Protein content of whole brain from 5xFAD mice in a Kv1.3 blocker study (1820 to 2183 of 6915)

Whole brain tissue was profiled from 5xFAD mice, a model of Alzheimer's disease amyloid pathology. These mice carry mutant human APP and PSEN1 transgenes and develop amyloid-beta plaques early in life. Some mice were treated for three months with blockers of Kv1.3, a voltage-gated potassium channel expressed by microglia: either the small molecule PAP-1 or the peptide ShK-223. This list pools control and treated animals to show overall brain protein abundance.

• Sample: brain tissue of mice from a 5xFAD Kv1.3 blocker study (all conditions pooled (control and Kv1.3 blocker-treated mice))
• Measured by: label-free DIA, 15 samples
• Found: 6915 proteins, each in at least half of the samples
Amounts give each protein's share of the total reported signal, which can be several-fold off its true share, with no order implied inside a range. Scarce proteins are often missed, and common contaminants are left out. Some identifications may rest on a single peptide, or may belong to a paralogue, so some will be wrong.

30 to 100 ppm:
Monoacylglycerol lipase ABHD6 (Abhd6) [Q8R2Y0]; Acetyl-CoA carboxylase 1 (Acaca) [Q5SWU9]; Adhesion G protein-coupled receptor B2 (Adgrb2) [Q8CGM1]; ADP-ribosylhydrolase ARH1 (Adprh) [P54923]; Adenylosuccinate synthetase isozyme 1 (Adss1) [P28650]; Afadin (Afdn) [Q9QZQ1]; 1-acyl-sn-glycerol-3-phosphate acyltransferase gamma (Agpat3) [Q9D517]; Aldo-keto reductase family 1 member B7 (Akr1b7) [P21300]; RAC-beta serine/threonine-protein kinase (Akt2) [Q60823]; APC membrane recruitment protein 2 (Amer2) [Q8CCJ4]; Annexin A3 (Anxa3) [O35639]; Amyloid beta precursor like protein 1 (Aplp1) [Q03157]; Apolipoprotein D (Apod) [P51910]; MICOS complex subunit Mic27 (Apool) [Q78IK4]; Coatomer subunit delta (Arcn1) [Q5XJY5]; ADP-ribosylation factor 6 (Arf6) [P62331]; Arfaptin-2 (Arfip2) [Q8K221]; Rho GTPase-activating protein 20 (Arhgap20) [Q6IFT4]; Rho GTPase-activating protein 23 (Arhgap23) [Q69ZH9]; Rho GTPase-activating protein 44 (Arhgap44) [Q5SSM3].
Rho guanine nucleotide exchange factor 19 (Arhgef19) [Q8BWA8]; Rho guanine nucleotide exchange factor 2 (Arhgef2) [Q60875]; ADP-ribosylation factor-like protein 1 (Arl1) [P61211]; ADP-ribosylation factor-like protein 6-interacting protein 1 (Arl6ip1) [Q9JKW0]; Armadillo repeat-containing protein 1 (Armc1) [Q9D7A8]; Argininosuccinate lyase (Asl) [Q91YI0]; ATPase family AAA domain-containing protein 3A (Atad3a) [Q925I1]; Ataxin-2 (Atxn2) [O70305]; Queuosine-tRNA galactosyltransferase (B3gntl1) [Q3U129]; BBSome complex member BBS1 (Bbs1) [Q3V3N7]; BBSome complex member BBS7 (Bbs7) [Q8K2G4]; Breakpoint cluster region protein (Bcr) [Q6PAJ1]; Serine/threonine-protein kinase B-raf (Braf) [P28028]; Phospholipid transfer protein C2CD2L (C2cd2l) [Q80X80]; C2 domain-containing protein 5 (C2cd5) [Q7TPS5]; Voltage-dependent calcium channel gamma-3 subunit (Cacng3) [Q9JJV5]; Voltage-dependent calcium channel gamma-8 subunit (Cacng8) [Q8VHW2]; Calumenin (Calu) [O35887]; Calcium/calmodulin-dependent protein kinase type 1D (Camk1d) [Q8BW96]; Calpain small subunit 1 (Capns1) [O88456].
Caprin-1 (Caprin1) [Q60865]; F-actin-capping protein subunit alpha-1 (Capza1) [P47753]; Caveolin-1 (Cav1) [P49817]; Caveolae-associated protein 1 (Cavin1) [O54724]; T-complex protein 1 subunit zeta-2 (Cct6b) [Q61390]; Macrosialin (Cd68) [P31996]; CD82 antigen (Cd82) [P40237]; CD99 antigen-like protein 2 (Cd99l2) [Q8BIF0]; Cadherin-8 (Cdh8) [P97291]; Cyclin-dependent kinase-like 5 (Cdkl5) [Q3UTQ8]; Protein CDV3 (Cdv3) [Q4VAA2]; Carboxylesterase 3B (Ces3b) [Q8VCU1]; Cilia- and flagella-associated protein 418 (Cfap418) [Q3UJP5]; Charged multivesicular body protein 2a (Chmp2a) [Q9DB34]; Cytoskeleton-associated protein 5 (Ckap5) [A2AGT5]; Chloride intracellular channel protein 1 (Clic1) [Q9Z1Q5]; CKLF-like MARVEL transmembrane domain-containing protein 5 (Cmtm5) [Q9D6G9]; Cap-specific mRNA (nucleoside-2'-O-)-methyltransferase 1 (Cmtr1) [Q9DBC3]; Connector enhancer of kinase suppressor of ras 2 (Cnksr2) [Q80YA9]; CCR4-NOT transcription complex subunit 1 (Cnot1) [Q6ZQ08].
Cannabinoid receptor 1 (Cnr1) [P47746]; Contactin-2 (Cntn2) [Q61330]; Contactin-associated protein-like 2 (Cntnap2) [Q9CPW0]; Coatomer subunit alpha (Copa) [Q8CIE6]; Coatomer subunit beta (Copb1) [Q9JIF7]; Coatomer subunit gamma-1 (Copg1) [Q9QZE5]; COP9 signalosome complex subunit 7a (Cops7a) [Q9CZ04]; Cytochrome c oxidase assembly protein COX19 (Cox19) [Q8K0C8]; Copine-1 (Cpne1) [Q8C166]; Crk-like protein (Crkl) [P47941]; CREB-regulated transcription coactivator 1 (Crtc1) [Q68ED7]; Cold shock domain-containing protein E1 (Csde1) [Q91W50]; Casein kinase I isoform epsilon (Csnk1e) [Q9JMK2]; Casein kinase II subunit alpha' (Csnk2a2) [O54833]; CBP80/20-dependent translation initiation factor (Ctif) [Q6PEE2]; Catenin delta-2 (Ctnnd2) [O35927]; Lysosomal protective protein (Ctsa) [P16675]; Cathepsin S (Ctss) [O70370]; Cortactin-binding protein 2 (Cttnbp2) [B9EJA2]; Cullin-1 (Cul1) [Q9WTX6].
Cytoplasmic FMR1-interacting protein 1 (Cyfip1) [Q7TMB8]; Cytochrome P450 20A1 (Cyp20a1) [Q8BKE6]; CYFIP-related Rac1 interactor A (Cyria) [Q8BHZ0]; DAZ-associated protein 1 (Dazap1) [Q9JII5]; DDB1- and CUL4-associated factor 7 (Dcaf7) [P61963]; Probable ATP-dependent RNA helicase DDX17 (Ddx17) [Q501J6]; ATP-dependent RNA helicase DDX3Y (Ddx3y) [Q62095]; Probable ATP-dependent RNA helicase DDX6 (Ddx6) [P54823]; Density-regulated protein (Denr) [Q9CQJ6]; Diacylglycerol kinase delta (Dgkd) [E9PUQ8]; Diacylglycerol kinase epsilon (Dgke) [Q9R1C6]; Diacylglycerol kinase iota (Dgki) [D3YWQ0]; Diacylglycerol kinase zeta (Dgkz) [Q80UP3]; DnaJ homolog subfamily B member 11 (Dnajb11) [Q99KV1]; DnaJ homolog subfamily B member 2 (Dnajb2) [Q9QYI5]; DnaJ homolog subfamily C member 7 (Dnajc7) [Q9QYI3]; Dystrobrevin alpha (Dtna) [Q9D2N4]; Protein EFR3 homolog B (Efr3b) [Q6ZQ18]; EH domain-containing protein 1 (Ehd1) [Q9WVK4]; Eukaryotic translation initiation factor 3 subunit I (Eif3i) [Q9QZD9].
Eukaryotic translation initiation factor 4 gamma 2 (Eif4g2) [Q62448]; Eukaryotic translation initiation factor 5A-2 (Eif5a2) [Q8BGY2]; Engulfment and cell motility protein 2 (Elmo2) [Q8BHL5]; Elongin-C (Eloc) [P83940]; Elongator complex protein 2 (Elp2) [Q91WG4]; Emerin (Emd) [O08579]; Echinoderm microtubule-associated protein-like 5 (Eml5) [Q8BQM8]; Enolase-phosphatase E1 (Enoph1) [Q8BGB7]; EPM2A-interacting protein 1 (Epm2aip1) [Q8VEH5]; Epsin-2 (Epn2) [Q8CHU3]; Epidermal growth factor receptor substrate 15-like 1 (Eps15l1) [Q60902]; Receptor tyrosine-protein kinase erbB-4 (Erbb4) [Q61527]; Endoplasmic reticulum-Golgi intermediate compartment protein 1 (Ergic1) [Q9DC16]; Ermin (Ermn) [Q5EBJ4]; Endoplasmic reticulum resident protein 44 (Erp44) [Q9D1Q6]; Eukaryotic peptide chain release factor subunit 1 (Etf1) [Q8BWY3]; Exocyst complex component 1 (Exoc1) [Q8R3S6]; Fanconi anemia core complex-associated protein 100 (Faap100) [A2ACJ2]; Protein FAM136A (Fam136a) [Q9CR98]; Protein FAM76B (Fam76b) [Q80XP8].
Phenylalanine--tRNA ligase alpha subunit (Farsa) [Q8C0C7]; F-box/LRR-repeat protein 16 (Fbxl16) [A2RT62]; Protein fem-1 homolog B (Fem1b) [Q9Z2G0]; FHF complex subunit HOOK-interacting protein 1B (Fhip1b) [Q3U2I3]; Peptidyl-prolyl cis-trans isomerase FKBP8 (Fkbp8) [O35465]; Filamin-B (Flnb) [Q80X90]; pre-rRNA 2'-O-ribose RNA methyltransferase FTSJ3 (Ftsj3) [Q9DBE9]; FUN14 domain-containing protein 2 (Fundc2) [Q9D6K8]; RNA-binding protein FXR1 (Fxr1) [Q61584]; Glucose-6-phosphate 1-dehydrogenase X (G6pdx) [Q00612]; Lysosomal alpha-glucosidase (Gaa) [P70699]; Gamma-aminobutyric acid type B receptor subunit 2 (Gabbr2) [Q80T41]; Gamma-aminobutyric acid receptor subunit beta-2 (Gabrb2) [P63137]; Gamma-aminobutyric acid receptor subunit gamma-2 (Gabrg2) [P22723]; Trifunctional purine biosynthetic protein adenosine-3 (Gart) [Q64737]; Growth arrest-specific protein 6 (Gas6) [Q61592]; Glutamine amidotransferase-like class 1 domain-containing protein 1 (Gatd1) [Q8BFQ8]; Glycerophosphodiester phosphodiesterase 1 (Gde1) [Q9JL56]; Glucose-fructose oxidoreductase domain-containing protein 1 (Gfod1) [Q3UHD2]; Glutathione hydrolase 7 (Ggt7) [Q99JP7].
PDZ domain-containing protein GIPC1 (Gipc1) [Q9Z0G0]; GMP reductase 1 (Gmpr) [Q9DCZ1]; Guanine nucleotide-binding protein G(olf) subunit alpha (Gnal) [Q8CGK7]; Guanine nucleotide-binding protein G(I)/G(S)/G(O) subunit gamma-T2 (Gngt2) [Q61017]; Dihydroxyacetone phosphate acyltransferase (Gnpat) [P98192]; Glucosamine-6-phosphate deaminase 1 (Gnpda1) [O88958]; GPN-loop GTPase 1 (Gpn1) [Q8VCE2]; G protein-regulated inducer of neurite outgrowth 3 (Gprin3) [Q8BWS5]; G-protein-signaling modulator 1 (Gpsm1) [Q6IR34]; Beta-adrenergic receptor kinase 1 (Grk2) [Q99MK8]; Glutathione synthetase (Gss) [P51855]; Glutathione S-transferase omega-1 (Gsto1) [O09131]; Guanylate cyclase soluble subunit beta-1 (Gucy1b1) [O54865]; Hyaluronan and proteoglycan link protein 2 (Hapln2) [Q9ESM3]; Haloacid dehalogenase-like hydrolase domain-containing protein 3 (Hdhd3) [Q9CYW4]; Beta-hexosaminidase subunit alpha (Hexa) [P29416]; Huntingtin-interacting protein 1-related protein (Hip1r) [Q9JKY5]; High mobility group protein HMG-I/HMG-Y (Hmga1) [P17095]; Protein Hook homolog 3 (Hook3) [Q8BUK6]; Very-long-chain 3-oxoacyl-CoA reductase (Hsd17b12) [O70503].
Hyaluronidase-5 (Hyal5) [Q812F3]; Hydroxylysine kinase (Hykk) [Q5U5V2]; Immunoglobulin kappa constant (Igkc) [P01837]; Inositol polyphosphate-4-phosphatase type I A (Inpp4a) [Q9EPW0]; IQ motif and SEC7 domain-containing protein 3 (Iqsec3) [Q3TES0]; Integrin alpha-V (Itgav) [P43406]; Integral membrane protein 2B (Itm2b) [O89051]; Integral membrane protein 2C (Itm2c) [Q91VK4]; Lysine--tRNA ligase (Kars1) [Q99MN1]; Potassium voltage-gated channel subfamily A member 3 (Kcna3) [P16390]; Calcium-activated potassium channel subunit alpha-1 (Kcnma1) [Q08460]; Kinesin-like protein KIF3B (Kif3b) [Q61771]; Kinesin-associated protein 3 (Kifap3) [P70188]; Kinesin light chain 3 (Klc3) [Q91W40]; Importin subunit alpha-7 (Kpna6) [O35345]; Lysosome-associated membrane glycoprotein 1 (Lamp1) [P11438]; Leucine-rich repeat LGI family member 4 (Lgi4) [Q8K1S1]; Protein lin-7 homolog C (Lin7c) [O88952]; Leucine-rich repeat and immunoglobulin-like domain-containing nogo receptor-interacting protein 1 (Lingo1) [Q9D1T0]; Leucine-rich repeat-containing protein 59 (Lrrc59) [Q922Q8].
Ly-6/neurotoxin-like protein 1 (Lynx1) [P0DP60]; Acyl-protein thioesterase 1 (Lypla1) [P97823]; LysM and putative peptidoglycan-binding domain-containing protein 1 (Lysmd1) [Q9D0E3]; MAP kinase-activating death domain protein (Madd) [Q80U28]; Protein mago nashi homolog (Magoh) [P61327]; Mesencephalic astrocyte-derived neurotrophic factor (Manf) [Q9CXI5]; Mitogen-activated protein kinase 10 (Mapk10) [Q61831]; Serine/threonine-protein kinase MARK1 (Mark1) [Q8VHJ5]; Methionine aminopeptidase 2 (Metap2) [O08663]; Mitochondrial fission factor (Mff) [Q6PCP5]; Major facilitator superfamily domain-containing protein 6 (Mfsd6) [Q8CBH5]; Monocyte to macrophage differentiation factor 2 (Mmd2) [Q8R189]; MMS19 nucleotide excision repair protein homolog (Mms19) [Q9D071]; MORC family CW-type zinc finger protein 4 (Morc4) [Q8BMD7]; Large ribosomal subunit protein bL27m (Mrpl27) [Q99N92]; Mesothelin-like protein (Mslnl) [Q8C160]; Metallothionein-3 (Mt3) [P28184]; Myosin-14 (Myh14) [Q6URW6]; Unconventional myosin-XVIIIa (Myo18a) [Q9JMH9]; Unconventional myosin-VI (Myo6) [Q64331].
N-acetylneuraminate-9-phosphate synthase (Nans) [Q99J77]; SH2/SH3 adapter protein Nck1 (Nck1) [Q99M51]; Nuclear receptor coactivator 2 (Ncoa2) [Q61026]; Nuclear distribution protein nudE-like 1 (Ndel1) [Q9ERR1]; NADH dehydrogenase [ubiquinone] 1 alpha subcomplex subunit 3 (Ndufa3) [Q9CQ91]; N-terminal EF-hand calcium-binding protein 1 (Necab1) [Q8BG18]; Neurofibromin (Nf1) [Q04690]; Nitric oxide synthase 1 (Nos1) [Q9Z0J4]; RNA-binding protein Nova-2 (Nova2) [A0A1W2P872]; NMDA receptor synaptonuclear signaling and neuronal migration factor (Nsmf) [Q99NF2]; BDNF/NT-3 growth factors receptor (Ntrk2) [P15209]; Nucleobindin-1 (Nucb1) [Q02819]; Bis(5'-nucleosyl)-tetraphosphatase [asymmetrical] (Nudt2) [P56380]; Cleavage and polyadenylation specificity factor subunit 5 (Nudt21) [Q9CQF3]; Protein numb homolog (Numb) [Q9QZS3]; Protein O-GlcNAcase (Oga) [Q9EQQ9]; Optic atrophy 3 protein homolog (Opa3) [Q505D7]; P2Y purinoceptor 12 (P2ry12) [Q9CPV9]; Protocadherin alpha-10 (Pcdha10) [Q91Y20]; Prenylcysteine oxidase 1 (Pcyox1) [Q9CQF9].
Xaa-Pro dipeptidase (Pepd) [Q11136]; Prefoldin subunit 2 (Pfdn2) [O70591]; Prefoldin subunit 5 (Pfdn5) [Q9WU28]; 6-phosphogluconolactonase (Pgls) [Q9CQ60]; PIN2/TERF1-interacting telomerase inhibitor 1 (Pinx1) [Q9CZX5]; Membrane-associated phosphatidylinositol transfer protein 2 (Pitpnm2) [Q6ZPQ6]; Serine/threonine-protein kinase N1 (Pkn1) [P70268]; PI-PLC X domain-containing protein 3 (Plcxd3) [Q8BLJ3]; Plexin-B2 (Plxnb2) [B2RXS4]; Phosphomannomutase 1 (Pmm1) [O35621]; Purine nucleoside phosphorylase (Pnp) [P23492]; NADPH--cytochrome P450 reductase (Por) [P37040]; Protein phosphatase 1M (Ppm1m) [Q8BU27]; Serine/threonine-protein phosphatase 2A 56 kDa regulatory subunit alpha isoform (Ppp2r5a) [Q6PD03]; Serine/threonine-protein phosphatase 2A 56 kDa regulatory subunit gamma isoform (Ppp2r5c) [Q60996]; PRA1 family protein 2 (Praf2) [Q9JIG8]; Pre-mRNA-processing factor 19 (Prpf19) [Q99KP6]; 26S proteasome non-ATPase regulatory subunit 5 (Psmd5) [Q8BJY1]; 26S proteasome non-ATPase regulatory subunit 7 (Psmd7) [P26516]; Polypyrimidine tract-binding protein 2 (Ptbp2) [Q91Z31].
Tyrosine-protein phosphatase non-receptor type 11 (Ptpn11) [P35235]; Receptor-type tyrosine-protein phosphatase alpha (Ptpra) [P18052]; Ras-related protein Rab-12 (Rab12) [P35283]; Geranylgeranyl transferase type-2 subunit alpha (Rabggta) [Q9JHK4]; Guanine nucleotide exchange factor MSS4 (Rabif) [Q91X96]; Ran GTPase-activating protein 1 (Rangap1) [P46061]; Rap guanine nucleotide exchange factor 2 (Rapgef2) [Q8CHG7]; Ras-specific guanine nucleotide-releasing factor 2 (Rasgrf2) [P70392]; Retinoblastoma-binding protein 5 (Rbbp5) [Q8BX09]; Histone-binding protein RBBP7 (Rbbp7) [Q60973]; Serine hydrolase RBBP9 (Rbbp9) [O88851]; RNA binding protein fox-1 homolog 3 (Rbfox3) [Q8BIF2]; RNA-binding protein 26 (Rbm26) [Q6NZN0]; Radixin (Rdx) [P26043]; Protein RER1 (Rer1) [Q9CQU3]; Regulator of G-protein signaling 20 (Rgs20) [Q9QZB1]; Mitochondrial Rho GTPase 1 (Rhot1) [Q8BG51]; Regulating synaptic membrane exocytosis protein 2 (Rims2) [Q9EQZ7]; RING finger protein 214 (Rnf214) [Q8BFU3]; Roundabout homolog 2 (Robo2) [Q7TPD3].
Reactive oxygen species modulator 1 (Romo1) [P60603]; Large ribosomal subunit protein eL36 (Rpl36) [P47964]; Large ribosomal subunit protein eL39 (Rpl39) [P62892]; Small ribosomal subunit protein eS27-like (Rps27l) [Q6ZWY3]; Ribosome-binding protein 1 (Rrbp1) [Q99PL5]; Ras suppressor protein 1 (Rsu1) [Q01730]; Reticulon-4 receptor-like 2 (Rtn4rl2) [Q7M6Z0]; Phosphatidylinositol-3-phosphatase SAC1 (Sacm1l) [Q9EP69]; Myotubularin-related protein 5 (Sbf1) [Q6ZPE2]; Protein SCAI (Scai) [Q8C8N2]; Secretory carrier-associated membrane protein 3 (Scamp3) [O35609]; SEC14-like protein 2 (Sec14l2) [Q99J08]; Protein transport protein Sec61 subunit beta (Sec61b) [Q9CQS8]; Methanethiol oxidase (Selenbp1) [P17563]; Serine incorporator 5 (Serinc5) [Q8BHJ6]; Neuroserpin (Serpini1) [O35684]; Histone-lysine N-methyltransferase SETD7 (Setd7) [Q8VHL1]; Seizure 6-like protein 2 (Sez6l2) [Q4V9Z5]; Small glutamine-rich tetratricopeptide repeat-containing protein beta (Sgtb) [Q8VD33]; Adapter Sh3bgrl (Sh3bgrl) [Q9JJU8].
Endophilin-A2 (Sh3gl1) [Q62419]; Endophilin-B1 (Sh3glb1) [Q9JK48]; SH3 and multiple ankyrin repeat domains protein 1 (Shank1) [D3YZU1]; Protein shisa-7 (Shisa7) [Q8C3Q5]; Vesicular glutamate transporter 2 (Slc17a6) [Q8BLE7]; Solute carrier family 23 member 2 (Slc23a2) [Q9EPR4]; Mitochondrial outer membrane protein SLC25A46 (Slc25a46) [Q9CQS4]; Choline transporter-like protein 1 (Slc44a1) [Q6X893]; Sodium bicarbonate cotransporter 3 (Slc4a7) [Q8BTY2]; Large neutral amino acids transporter small subunit 2 (Slc7a8) [Q9QXW9]; Mothers against decapentaplegic homolog 4 (Smad4) [P97471]; Stromal membrane-associated protein 2 (Smap2) [Q7TN29]; Nonsense-mediated mRNA decay factor SMG8 (Smg8) [Q8VE18]; Sphingomyelin phosphodiesterase 3 (Smpd3) [Q9JJY3]; Synaptosomal-associated protein 29 (Snap29) [Q9ERB0]; U1 small nuclear ribonucleoprotein 70 kDa (Snrnp70) [Q62376]; Small nuclear ribonucleoprotein G (Snrpg) [P62309]; NHP2-like protein 1 (Snu13) [Q9D0T1]; Sorting nexin-5 (Snx5) [Q9D8U8]; VPS10 domain-containing receptor SorCS3 (Sorcs3) [Q8VI51].
Sorbitol dehydrogenase (Sord) [Q64442]; SPARC-like protein 1 (Sparcl1) [P70663]; Sphingosine-1-phosphate transporter SPNS2 (Spns2) [Q91VM4]; SLIT-ROBO Rho GTPase-activating protein 3 (Srgap3) [Q812A2]; Calcium-responsive transactivator (Ss18l1) [Q8BW22]; Signal transducing adapter molecule 1 (Stam) [P70297]; STE20/SPS1-related proline-alanine-rich protein kinase (Stk39) [Q9Z1W9]; Striatin (Strn) [O55106]; Striatin-4 (Strn4) [P58404]; E3 ubiquitin-protein ligase CHIP (Stub1) [Q9WUD1]; Syntaxin-binding protein 5-like (Stxbp5l) [Q5DQR4]; Formylglycine-generating enzyme (Sumf1) [Q8R0F3]; Transcription elongation factor SPT5 (Supt5h) [O55201]; Synaptic vesicle glycoprotein 2C (Sv2c) [Q69ZS6]; Synaptophysin-like protein 1 (Sypl1) [O09117]; TBC1 domain family member 24 (Tbc1d24) [Q3UUG6]; F-box-like/WD repeat-containing protein TBL1X (Tbl1x) [Q9QXE7]; Mitochondrial import inner membrane translocase subunit Tim9 (Timm9) [Q9WV98]; TIP41-like protein (Tiprl) [Q8BH58]; TM2 domain-containing protein 2 (Tm2d2) [Q8R0I4].
Transmembrane emp24 domain-containing protein 9 (Tmed9) [Q99KF1]; Transmembrane protein 33 (Tmem33) [Q9CR67]; Novel acetylcholine receptor chaperone (Tmem35a) [Q9D328]; Transmembrane protein 9B (Tmem9b) [Q9JJR8]; Protein disulfide-isomerase TMX3 (Tmx3) [Q8BXZ1]; Thioredoxin-related transmembrane protein 4 (Tmx4) [Q8C0L0]; 182 kDa tankyrase-1-binding protein (Tnks1bp1) [P58871]; Target of Myb1 membrane trafficking protein (Tom1) [O88746]; Mitochondrial import receptor subunit TOM34 (Tomm34) [Q9CYG7]; TP53-binding protein 1 (Tp53bp1) [P70399]; Trafficking protein particle complex subunit 12 (Trappc12) [Q8K2L8]; Trafficking protein particle complex subunit 6B (Trappc6b) [Q9D289]; Transcription intermediary factor 1-beta (Trim28) [Q62318]; Tripartite motif-containing protein 3 (Trim3) [Q9R1R2]; E3 ubiquitin-protein ligase TRIM9 (Trim9) [Q8C7M3]; Ubiquitin-like modifier-activating enzyme 5 (Uba5) [Q8VE47]; SUMO-conjugating enzyme UBC9 (Ube2i) [P63280]; Ubiquitin-conjugating enzyme E2 J1 (Ube2j1) [Q9JJZ4]; Ubiquitin conjugation factor E4 A (Ube4a) [E9Q735]; Ubiquilin-1 (Ubqln1) [Q8R317].
E3 ubiquitin-protein ligase UBR3 (Ubr3) [Q5U430]; UBX domain-containing protein 1 (Ubxn1) [Q922Y1]; UBX domain-containing protein 6 (Ubxn6) [Q99PL6]; Ubiquitin-fold modifier-conjugating enzyme 1 (Ufc1) [Q9CR09]; Ubiquinol-cytochrome c reductase complex assembly factor 1 (Uqcc1) [Q9CWU6]; Uroporphyrinogen decarboxylase (Urod) [P70697]; General vesicular transport factor p115 (Uso1) [Q9Z1Z0]; Ubiquitin carboxyl-terminal hydrolase 7 (Usp7) [Q6A4J8]; UV radiation resistance-associated protein (Uvrag) [Q8K245]; Vacuolar protein sorting-associated protein 11 homolog (Vps11) [Q91W86]; Vam6/Vps39-like protein (Vps39) [Q8R5L3]; Vacuolar protein sorting-associated protein 51 homolog (Vps51) [Q3UVL4]; Vacuolar protein sorting-associated protein VTA1 homolog (Vta1) [Q9CR26]; Vesicle transport through interaction with t-SNAREs homolog 1A (Vti1a) [O89116]; Vitronectin (Vtn) [P29788]; von Willebrand factor A domain-containing protein 8 (Vwa8) [Q8CC88]; Actin-binding protein WASF3 (Wasf3) [Q8VHI6]; WD repeat and FYVE domain-containing protein 1 (Wdfy1) [E9Q4P1]; WD repeat-containing protein 44 (Wdr44) [Q6NVE8]; WD repeat-containing protein 47 (Wdr47) [Q8CGF6].
WD repeat-containing protein 54 (Wdr54) [Q9R0D8]; Xaa-Pro aminopeptidase 1 (Xpnpep1) [Q6P1B1]; Xpr1; Threonylcarbamoyl-AMP synthase (Yrdc) [Q3U5F4].